## Caenorhabditis elegans Zinc finger protein-like 1 homolog (Y45G12B.2)

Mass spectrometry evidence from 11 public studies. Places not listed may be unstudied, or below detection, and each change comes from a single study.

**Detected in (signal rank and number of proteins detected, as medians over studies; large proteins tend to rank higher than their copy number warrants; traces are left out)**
  L4 larva | #2000 of 6000 (1 study)
  young adult | #2300 of 5400 (1 study)
  whole organism | #2300 of 5200 (2 studies)
  whole body | #2500 of 5200 (6 studies, 1700 to 4000)
  whole animal | #3200 of 5500 (2 studies, 2800 to 3700)

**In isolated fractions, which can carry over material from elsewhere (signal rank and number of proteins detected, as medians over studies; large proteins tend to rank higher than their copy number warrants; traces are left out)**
  L4 larva, mitochondria | #900 of 5900 (1 study)